# AGAP005129 (S-methyl-5'-thioadenosine phosphorylase), Anopheles gambiae [Q7Q9N9]

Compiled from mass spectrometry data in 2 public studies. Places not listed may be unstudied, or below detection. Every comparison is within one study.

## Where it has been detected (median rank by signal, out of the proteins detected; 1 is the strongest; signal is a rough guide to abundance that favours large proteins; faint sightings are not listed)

- Ag55 cells (Anopheles gambiae with Autographa californica multiple nucleopolyhedrovirus)  rank 300 of 1300 (1 study)
- salivary gland  rank 1200 of 2600 (1 study)
- salivary gland (Anopheles gambiae with Plasmodium berghei)  rank 1300 of 3000 (1 study)